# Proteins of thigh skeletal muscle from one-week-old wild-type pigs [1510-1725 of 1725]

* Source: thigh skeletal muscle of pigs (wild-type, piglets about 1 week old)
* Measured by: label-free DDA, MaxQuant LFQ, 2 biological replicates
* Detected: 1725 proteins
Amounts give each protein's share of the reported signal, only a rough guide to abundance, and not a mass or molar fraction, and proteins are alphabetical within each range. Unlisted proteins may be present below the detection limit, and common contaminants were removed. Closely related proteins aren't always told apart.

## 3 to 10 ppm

| Gene or accession | Name |
| --- | --- |
| APEH | Acylamino-acid-releasing enzyme |
| CD9 | CD9 antigen |
| NP_001020395.1 | mitogen-activated protein kinase 12 |
| NP_001041535.1 | hematological and neurological expressed 1-like protein |
| NP_001116632.1 | prefoldin subunit 4 |
| NP_001116644.1 | glycogen phosphorylase, liver form |
| NP_001124208.1 | bifunctional purine biosynthesis protein PURH |
| NP_001131101.1 | endoplasmic reticulum resident protein 44 precursor |
| NP_001188360.1 | selenoprotein O |
| NP_001230148.1 | protein Niban |
| NP_001231871.1 | replication protein A 32 kDa subunit |
| NP_001239161.1 | peptidyl-prolyl cis-trans isomerase FKBP9 precursor |
| POR | NADPH--cytochrome P450 reductase |
| PSME2 | Proteasome activator complex subunit 2 |
| QKI | KH domain-containing RNA-binding protein QKI |
| RBM4B | RNA-binding protein 4B |
| TOMM7 | Mitochondrial import receptor subunit TOM7 homolog |
| XP_001926413.2 | glutamate--cysteine ligase regulatory subunit |
| XP_001927667.1 | laforin isoform X1 |
| XP_001928898.1 | LDLR chaperone MESD |
| XP_001929313.3 | cytosolic purine 5-nucleotidase |
| XP_003121650.1 | signal recognition particle 14 kDa protein |
| XP_003122918.2 | methylthioribulose-1-phosphate dehydratase |
| XP_003123949.1 | isochorismatase domain-containing protein 1 |
| XP_003127291.1 | SUMO-activating enzyme subunit 1 isoform X1 |
| XP_003127625.1 | procollagen-lysine,2-oxoglutarate 5-dioxygenase 1 |
| XP_003128996.1 | glucosamine-6-phosphate isomerase 2 isoform X1 |
| XP_003131464.1 | synaptonemal complex protein SC65 |
| XP_003353490.2 | mitochondrial import inner membrane translocase subunit Tim21 |
| XP_003356244.1 | PITH domain-containing protein 1 |
| XP_003356895.2 | grpE protein homolog 1, mitochondrial |
| XP_003358743.1 | DCN1-like protein 1 isoform X1 |
| XP_003481845.1 | AP-1 complex subunit gamma-1 isoform X2 |
| XP_003481998.1 | spermidine synthase isoform X2 |
| XP_005652655.1 | COP9 signalosome complex subunit 7a |
| XP_005655304.1 | protein MEMO1 isoform X1 |
| XP_005660538.2 | ubiquinone biosynthesis protein COQ4 homolog, mitochondrial isoform X2 |
| XP_005661445.1 | DAZ-associated protein 1 isoform X2 |
| XP_005661704.1 | septin-8 isoform X7 |
| XP_005661932.1 | 28 kDa heat- and acid-stable phosphoprotein |
| XP_005662039.1 | protein ABHD11 isoform X1 |
| XP_005662805.1 | isoamyl acetate-hydrolyzing esterase 1 homolog isoform X2 |
| XP_005663027.1 | pyruvate dehyrogenase phosphatase catalytic subunit 1 isoform X4 |
| XP_005664212.1 | twinfilin-1 |
| XP_005668259.3 | enoyl-CoA hydratase domain-containing protein 3, mitochondrial |
| XP_005671423.1 | transmembrane 9 superfamily member 3 |
| XP_005671492.1 | STE20-like serine/threonine-protein kinase isoform X2 |
| XP_005673390.1 | protein TBRG4 isoform X1 |
| XP_013833683.1 | mitochondrial inner membrane protein OXA1L, partial |
| XP_013834996.1 | dolichyl-diphosphooligosaccharide--protein glycosyltransferase subunit STT3A isoform X1 |
| XP_013851443.1 | pentatricopeptide repeat domain-containing protein 3, mitochondrial isoform X3 |
| XP_013854570.2 | histone deacetylase 1 |
| XP_020918007.1 | protein phosphatase 1A isoform X1 |
| XP_020918083.1 | ribonucleoside-diphosphate reductase large subunit |
| XP_020919632.1 | phytanoyl-CoA dioxygenase, peroxisomal isoform X1 |
| XP_020920147.1 | serine/threonine-protein kinase Nek7 isoform X2 |
| XP_020920179.1 | importin-9 isoform X2 |
| XP_020920335.1 | ciliary neurotrophic factor receptor subunit alpha |
| XP_020921111.1 | calcium uptake protein 2, mitochondrial isoform X1 |
| XP_020922158.1 | charged multivesicular body protein 6 |
| XP_020922751.1 | coatomer subunit zeta-2 |
| XP_020925042.1 | fibulin-2 isoform X2 |
| XP_020925194.1 | 28S ribosomal protein S22, mitochondrial isoform X4 |
| XP_020927779.1 | calcium/calmodulin-dependent protein kinase type II subunit gamma isoform X25 |
| XP_020928261.1 | methylmalonyl-CoA epimerase, mitochondrial isoform X1 |
| XP_020928598.1 | ataxin-2 isoform X33 |
| XP_020929662.1 | insulin-degrading enzyme isoform X4 |
| XP_020930480.1 | D-2-hydroxyglutarate dehydrogenase, mitochondrial |
| XP_020933726.1 | sodium-dependent phosphate transporter 2 |
| XP_020934689.1 | extended synaptotagmin-2 isoform X3 |
| XP_020935003.1 | lanC-like protein 2 isoform X3 |
| XP_020938239.1 | AP-2 complex subunit alpha-2 isoform X1 |
| XP_020938684.1 | catenin delta-1 isoform X13 |
| XP_020939471.1 | dynamin-2 isoform X13 |
| XP_020939965.1 | ubiquitin-conjugating enzyme E2 R1 |
| XP_020940092.1 | clathrin light chain B isoform X4 |
| XP_020942003.1 | general transcription factor II-I isoform X6 |
| XP_020942757.1 | U5 small nuclear ribonucleoprotein 200 kDa helicase isoform X1 |
| XP_020946863.1 | ADP-ribosylation factor-like protein 1 isoform X1 |
| XP_020946919.1 | early endosome antigen 1 |
| XP_020947525.1 | methionine--tRNA ligase, cytoplasmic isoform X1 |
| XP_020947578.1 | ubiquitin carboxyl-terminal hydrolase 15 isoform X5 |
| XP_020948512.1 | SWI/SNF complex subunit SMARCC2 isoform X11 |
| XP_020948722.1 | protein lin-7 homolog A isoform X3 |
| XP_020948755.1 | tubulin--tyrosine ligase-like protein 12 |
| XP_020949040.1 | serine/arginine-rich splicing factor 10 isoform X5 |
| XP_020949213.1 | IgG receptor FcRn large subunit p51 isoform X2 |
| XP_020949519.1 | 26S proteasome non-ATPase regulatory subunit 7 |
| XP_020950925.1 | dnaJ homolog subfamily C member 11 |
| XP_020951030.1 | mitofusin-2 isoform X1 |
| XP_020951332.1 | regulator of chromosome condensation isoform X4 |
| XP_020952569.1 | prolyl 3-hydroxylase 1 isoform X2 |
| XP_020952711.1 | glycine cleavage system H protein, mitochondrial |
| XP_020953298.1 | eukaryotic translation initiation factor 4 gamma 3 isoform X1 |
| XP_020953682.1 | gephyrin isoform X20 |
| XP_020953997.1 | tenascin-X isoform X12 |
| XP_020956362.1 | ankyrin-2 |
| XP_020956665.1 | syntaxin-18 isoform X5 |

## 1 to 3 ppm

| Gene or accession | Name |
| --- | --- |
| CD47 | Leukocyte surface antigen CD47 |
| DCPS | m7GpppX diphosphatase |
| DNASE1L1 | Deoxyribonuclease-1-like 1 |
| ENG | Endoglin |
| ERO1A | ERO1-like protein alpha |
| NP_001090938.1 | HIG1 domain family member 2A, mitochondrial |
| NP_001136140.1 | H/ACA ribonucleoprotein complex subunit 4 |
| NP_001159790.1 | interferon-alpha-14 precursor |
| NP_001177123.1 | V-type proton ATPase subunit G 1 |
| NP_001230380.1 | uncharacterized protein LOC100153818 |
| NP_001230850.1 | sperm-associated antigen 7 |
| NP_001231289.1 | smoothelin |
| NP_001231309.1 | 39S ribosomal protein L17, mitochondrial |
| NP_001231322.1 | ribosome maturation protein SBDS |
| NP_001231481.1 | ADP-ribosylation factor GTPase-activating protein 2 |
| NP_001231482.1 | 28S ribosomal protein S9, mitochondrial |
| NP_001231759.1 | putative transferase CAF17, mitochondrial |
| NP_001231843.1 | synaptobrevin homolog YKT6 |
| NP_001245281.1 | transforming acidic coiled-coil-containing protein 2 |
| NP_001245315.1 | DNA topoisomerase 2-beta |
| NP_001295339.1 | diphosphoinositol polyphosphate phosphohydrolase 1 |
| NR3C1 | Glucocorticoid receptor |
| RAB3A | Ras-related protein Rab-3A |
| RAE1 | mRNA export factor |
| RPIA | Ribose-5-phosphate isomerase |
| SELENOF | Selenoprotein F |
| XP_001925384.4 | U2 small nuclear ribonucleoprotein A |
| XP_001926511.1 | syntaxin-7 |
| XP_001927493.1 | vacuolar protein sorting-associated protein 28 homolog |
| XP_001928514.1 | protein Dr1 |
| XP_001929068.2 | dual specificity phosphatase DUPD1 |
| XP_003122566.1 | dr1-associated corepressor isoform X2 |
| XP_003123687.4 | sequestosome-1 isoform X1 |
| XP_003124519.2 | 3-methyl-2-oxobutanoate dehydrogenase |
| XP_003124599.4 | eukaryotic elongation factor 2 kinase |
| XP_003124744.1 | 39S ribosomal protein L28, mitochondrial isoform X2 |
| XP_003127785.2 | acid sphingomyelinase-like phosphodiesterase 3b |
| XP_003127843.1 | splicing factor 3A subunit 3 |
| XP_003130588.1 | signal recognition particle 9 kDa protein |
| XP_003132022.3 | fragile X mental retardation syndrome-related protein 2 |
| XP_003132151.1 | 3-ketoacyl-CoA thiolase, peroxisomal isoform X1 |
| XP_003132932.2 | protein phosphatase PTC7 homolog |
| XP_003134014.3 | sorting nexin-18 isoform X2 |
| XP_003134325.3 | D-tyrosyl-tRNA(Tyr) deacylase 1 |
| XP_003353912.1 | FACT complex subunit SSRP1 isoform X2 |
| XP_003355223.1 | 39S ribosomal protein L9, mitochondrial isoform X1 |
| XP_003356339.1 | syncoilin isoform X4 |
| XP_003357238.3 | protein phosphatase methylesterase 1 |
| XP_003358689.3 | myeloid leukemia factor 1 |
| XP_003483597.2 | Golgi-specific brefeldin A-resistance guanine nucleotide exchange factor 1 |
| XP_005653317.1 | pleckstrin homology domain-containing family F member 1 |
| XP_005656593.2 | N-alpha-acetyltransferase 15, NatA auxiliary subunit isoform X2 |
| XP_005656602.1 | H/ACA ribonucleoprotein complex subunit 1 |
| XP_005657341.2 | carbonyl reductase family member 4 isoform X3 |
| XP_005657914.1 | armadillo repeat-containing X-linked protein 3 |
| XP_005671239.2 | multimerin-2 |
| XP_013837467.1 | monoglyceride lipase isoform X1 |
| XP_013837801.1 | choline-phosphate cytidylyltransferase A isoform X2 |
| XP_013844520.1 | probable tRNA N6-adenosine threonylcarbamoyltransferase isoform X2 |
| XP_013853164.1 | ras-related protein Rap-1b |
| XP_020918220.1 | serine/threonine-protein kinase PAK 1 |
| XP_020919257.1 | thiamin pyrophosphokinase 1 isoform X9 |
| XP_020920570.1 | retinal dehydrogenase 1 |
| XP_020921094.1 | protein-lysine N-methyltransferase N6AMT2 |
| XP_020921223.1 | sister chromatid cohesion protein PDS5 homolog B isoform X7 |
| XP_020921232.1 | vacuolar protein-sorting-associated protein 36 isoform X3 |
| XP_020922651.1 | 2,3-cyclic-nucleotide 3-phosphodiesterase isoform X2 |
| XP_020922850.1 | luc7-like protein 3 isoform X6 |
| XP_020923238.1 | alpha-2-antiplasmin |
| XP_020923657.1 | developmentally-regulated GTP-binding protein 2 |
| XP_020924784.1 | calcium-dependent secretion activator 1 isoform X1 |
| XP_020926870.1 | F-box-like/WD repeat-containing protein TBL1XR1 isoform X2 |
| XP_020927016.1 | raftlin |
| XP_020930054.1 | tubulin-specific chaperone E isoform X1 |
| XP_020931810.1 | long-chain fatty acid transport protein 1 isoform X3 |
| XP_020931922.1 | 3-hydroxyisobutyryl-CoA hydrolase, mitochondrial isoform X1 |
| XP_020932367.1 | la-related protein 1 |
| XP_020932987.1 | ubiquinol-cytochrome c reductase complex chaperone CBP3 homolog isoform X1 |
| XP_020934054.1 | DNA topoisomerase 1 |
| XP_020934607.1 | 39S ribosomal protein L49, mitochondrial isoform X1 |
| XP_020935554.1 | dynactin subunit 4 isoform X1 |
| XP_020936777.1 | 39S ribosomal protein L41, mitochondrial |
| XP_020938472.1 | splicing factor 3B subunit 2 isoform X5 |
| XP_020938775.1 | CUGBP Elav-like family member 1 isoform X10 |
| XP_020939184.1 | pyroglutamyl-peptidase 1 isoform X4 |
| XP_020939928.1 | very low-density lipoprotein receptor isoform X6 |
| XP_020940069.1 | nesprin-1 |
| XP_020941854.1 | DNA replication licensing factor MCM7 isoform X2 |
| XP_020943073.1 | NFU1 iron-sulfur cluster scaffold homolog, mitochondrial isoform X3 |
| XP_020943695.1 | bolA-like protein 2 |
| XP_020945194.1 | ubiquitin-fold modifier-conjugating enzyme 1 |
| XP_020945250.1 | dual specificity protein phosphatase 23 |
| XP_020946190.1 | GDP-L-fucose synthase isoform X2 |
| XP_020948087.1 | chromodomain-helicase-DNA-binding protein 4 isoform X2 |
| XP_020949325.1 | diphosphomevalonate decarboxylase |
| XP_020951361.1 | protein 4.1 isoform X24 |
| XP_020951924.1 | microtubule-associated protein RP/EB family member 2 isoform X3 |
| XP_020952280.1 | enoyl-CoA hydratase domain-containing protein 2, mitochondrial isoform X5 |
| XP_020952627.1 | CTP synthase 1 |
| XP_020953711.1 | peptidyl-prolyl cis-trans isomerase FKBP5 isoform X1 |
| XP_020955543.1 | E3 ubiquitin-protein ligase HECTD1 isoform X9 |
| XP_020956282.1 | 39S ribosomal protein L1, mitochondrial isoform X4 |
| XP_020957165.1 | ATP synthase subunit s, mitochondrial isoform X4 |

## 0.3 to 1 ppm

| Gene or accession | Protein name |
| --- | --- |
| HMOX1 | Heme oxygenase 1 |
| NP_001095297.1 | MKI67 FHA domain-interacting nucleolar phosphoprotein |
| XP_003121908.1 | 39S ribosomal protein L46, mitochondrial |
| XP_003123418.5 | ATP-dependent RNA helicase DDX39A |
| XP_003123690.1 | RUN and FYVE domain-containing protein 1 isoform X2 |
| XP_003125412.1 | splicing factor 3B subunit 6 |
| XP_003129361.1 | methionine aminopeptidase 1 |
| XP_005664594.2 | protein YIF1B isoform X2 |
| XP_005674023.1 | sterol-4-alpha-carboxylate 3-dehydrogenase, decarboxylating isoform X1 |
| XP_013836273.2 | ATP-binding cassette sub-family A member 9 isoform X1 |
| XP_013849639.1 | atlastin-3 isoform X2 |
| XP_020922738.1 | 39S ribosomal protein L45, mitochondrial |
| XP_020939130.1 | regulator of nonsense transcripts 1 isoform X4 |
| XP_020944477.1 | protein tyrosine phosphatase type IVA 3 |
| XP_020951795.1 | EMILIN-2 isoform X2 |